# Ozone versus air: positive-ion serum metabolites in male C57BL/6J mice on plain water

Male C57BL/6J mice with an intact gut microbiota, drinking ordinary water, breathed either 2 ppm ozone or ambient air for three hours. Serum was taken 24 hours later and analysed by liquid chromatography with positive-mode electrospray mass spectrometry. Ozone is a reactive oxidant gas that injures the airway lining and causes airway hyperresponsiveness in mice.

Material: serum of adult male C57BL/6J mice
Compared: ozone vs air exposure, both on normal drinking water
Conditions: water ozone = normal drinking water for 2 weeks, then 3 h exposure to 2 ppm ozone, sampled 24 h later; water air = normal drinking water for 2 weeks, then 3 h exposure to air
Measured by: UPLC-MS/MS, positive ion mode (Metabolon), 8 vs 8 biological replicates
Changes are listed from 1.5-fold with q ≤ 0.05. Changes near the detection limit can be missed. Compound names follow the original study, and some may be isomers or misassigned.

Of 185 compounds compared, 17 were higher and 24 lower in “water ozone” than in “water air”.

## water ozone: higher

| metabolite | fold | same direction in |
| --- | --- | --- |
| Spermidine | 5.8x | 8/8 |
| 1-(3-Aminopropyl)-2-pyrrolidone | 5x | 8/8 |
| Corticosterone | 3.6x | 8/8 |
| CAR 18:1 | 2.8x | 8/8 |
| Phenylpropionylglycine | 2.7x | 8/8 |
| CAR 18:2 (tentative) | 2.7x | 8/8 |
| 11-Dehydrocorticosterone | 2.5x | 7/7 |
| CAR 14:1 (tentative) | 2.3x | 8/8 |
| CAR 10:1 | 2.2x | 8/8 |
| Acisoga | 2x | 8/8 |
| 2-Aminooctanoic acid | 1.9x | 8/8 |
| Hydroxybutyrylcarnitine (tentative) | 1.8x | 8/8 |
| CAR 12:0 | 1.7x | 8/8 |
| Cytidine | 1.7x | 8/8 |
| N-Acetylcarnosine | 1.6x | 8/8 |
| CAR 16:0 | 1.6x | 8/8 |
| N-Acetyl-3-methylhistidine (tentative) | 1.5x | 7/8 |

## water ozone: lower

| molecule | fold | same direction in |
| --- | --- | --- |
| Indolepropionic acid | 5.2x | 8/8 |
| 2-Oxindole-3-acetic acid | 4.9x | 8/8 |
| Guanine | 3.7x | 5/5 |
| gamma-Glutamylglutamic acid | 3.5x | 8/8 |
| Oxindole | 3x | 7/7 |
| N-Methylproline | 2.4x | 7/7 |
| 4-Guanidinobutanoic acid | 2.2x | 8/8 |
| Dimethyl sulfone | 2.1x | 6/6 |
| Dihydrothymine | 2x | 8/8 |
| N-Acetylasparagine | 2x | 8/8 |
| gamma-Glutamylmethionine | 1.9x | 8/8 |
| Trigonelline | 1.9x | 8/8 |
| Stachydrine | 1.8x | 8/8 |
| Pyroglutamine (tentative) | 1.7x | 8/8 |
| gamma-Glutamylisoleucine (tentative) | 1.7x | 8/8 |
| gamma-Glutamylleucine | 1.7x | 8/8 |
| N2-Acetyllysine | 1.7x | 8/8 |
| gamma-Glutamyl-epsilon-lysine | 1.7x | 8/8 |
| gamma-Glutamylvaline | 1.7x | 8/8 |
| LPC 18:3 (tentative) | 1.6x | 8/8 |
| N-Acetylglutamic acid | 1.6x | 8/8 |
| Imidazolepropionic acid | 1.6x | 8/8 |
| gamma-Glutamyltyrosine | 1.6x | 8/8 |
| Ectoine | 1.5x | 7/8 |

Corticosterone and 11-dehydrocorticosterone rise, consistent with activation of the stress-hormone axis, along with several medium- and long-chain acylcarnitines. Spermidine and two of its breakdown products, acisoga and 1-(3-aminopropyl)-2-pyrrolidone, increase, while gut-derived indole metabolites such as indolepropionic acid, oxindole and 2-oxindole-3-acetic acid and a series of gamma-glutamyl dipeptides fall. Some of these shifts, notably lower indolepropionic acid, also appear in antibiotic-treated mice breathing air, so part of the signal may reflect reduced gut microbial output rather than a direct lung effect.